**fax, Failed axon connections in Drosophila melanogaster**

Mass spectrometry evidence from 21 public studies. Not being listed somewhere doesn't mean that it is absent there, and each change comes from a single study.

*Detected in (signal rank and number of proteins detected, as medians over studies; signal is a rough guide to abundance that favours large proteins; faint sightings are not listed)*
S2R+ cells | rank 70 of 4200 (1 study)
head | rank 200 of 4600 (4 studies, 150 to 270)
testis | rank 330 of 5700 (1 study)
prepupa | rank 480 of 6900 (1 study)
flight muscle | rank 290 of 2200 (1 study)
larva | rank 750 of 5100 (2 studies, 620 to 890)
whole body | rank 650 of 3100 (3 studies, 630 to 820)
S2 cells (Drosophila melanogaster with Cricket paralysis virus) | rank 570 of 1400 (1 study)
S2 cells | rank 600 of 1400 (1 study)
preblastoderm embryo extract | rank 960 of 2500 (1 study)
embryo | rank 780 of 1600 (1 study)
midgut | rank 1200 of 2400 (1 study)

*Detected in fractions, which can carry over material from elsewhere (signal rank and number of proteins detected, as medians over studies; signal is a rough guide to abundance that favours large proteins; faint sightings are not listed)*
L2-4 cells, cytoplasm | rank 180 of 3300 (1 study)
brain, mitochondria | rank 150 of 2000 (1 study)
S2 cells, lipid droplets | rank 210 of 4100 (1 study)
L2-4 cells, membranes | rank 240 of 3900 (1 study)
L2-4 cells, soluble nuclear extract | rank 260 of 3800 (1 study)
L2-4 cells, chromatin | rank 310 of 3400 (1 study)
L2-4 cells, final pellet | rank 390 of 3300 (1 study)
Kc167 cells, nucleus | rank 630 of 3600 (1 study)

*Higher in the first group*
0 h RPF vs -4 h RPF, in midguts of w1118 Drosophila melanogaster animals: 2.2x (n=4)
+2 h RPF vs 0 h RPF, in midguts of w1118 Drosophila melanogaster animals: 1.5x (n=4)

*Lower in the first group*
P. entomophila infection (16 h) vs uninfected, in dissected guts of adult female Drosophila melanogaster: 1.7x (n=5)
heterozygous atg2 mutation vs mtDNA mutator alone, in whole third instar Drosophila melanogaster larvae: 1.8x (n=4)
heterozygous dilp1 mutation vs mtDNA mutator alone, in whole third instar Drosophila melanogaster larvae: 2.3x (n=4)
heterozygous tim14 mutation vs mtDNA mutator alone, in whole third instar Drosophila melanogaster larvae: 2.1x (n=4)

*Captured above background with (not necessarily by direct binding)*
active TurboID-Rab2 Q65L vs inactive TurboID-Rab2 S20N, in streptavidin pull-downs of biotinylated proteins from flies with pan-neuronal expression of TurboID-Rab2: 2.4x (n=4)